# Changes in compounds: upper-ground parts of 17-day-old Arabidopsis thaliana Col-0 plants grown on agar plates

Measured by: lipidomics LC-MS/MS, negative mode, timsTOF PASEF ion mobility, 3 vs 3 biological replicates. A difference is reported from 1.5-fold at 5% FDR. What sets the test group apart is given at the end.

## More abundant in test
- PE 16:0_16:3  9.5-fold, 3/3 agree
- MGDG 18:2_18:2  3.6-fold, 3/3 agree
- MGDG 18:1_18:1  3.5-fold, 3/3 agree
- PC 16:3_18:3  3.4-fold, 3/3 agree
- PC 16:0_16:3  3.4-fold, 3/3 agree
- DGDG 18:2_18:2  3-fold, 3/3 agree
- MGDG 18:2_18:3  2.9-fold, 3/3 agree
- MGDG 18:1_18:2  2.7-fold, 3/3 agree
- AHexSIS 16:0  2.2-fold, 3/3 agree
- DGDG 18:2_18:3  2.1-fold, 3/3 agree
- PC 18:2_16:3  2-fold, 3/3 agree

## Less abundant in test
- PE 24:1_18:2  6.7-fold, 3/3 agree
- PG 18:1_18:1  2.2-fold, 3/3 agree
- MGDG 16:3_16:3  2.1-fold, 3/3 agree

What differed: heat stress (38 °C, 1 day) vs control (22 °C). Seventeen-day-old Col-0 plants grown on agar were moved to 38 °C for one day, starting about 3 h after the lights came on. Control plants stayed at 22 °C, and the aerial parts of both groups were extracted for lipid analysis. High temperature makes membranes more fluid, and plants respond by remodelling their lipids, in particular the highly unsaturated galactolipids of chloroplast membranes.

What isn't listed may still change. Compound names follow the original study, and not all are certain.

Galactolipids with fewer double bonds, such as MGDG 18:2_18:2, MGDG 18:1_18:1 and MGDG 18:2_18:3, rise under heat, while the highly unsaturated MGDG 16:3_16:3 falls. Several minor PC and PE species carrying a 16:3 chain, normally typical of plastid galactolipids, also increase.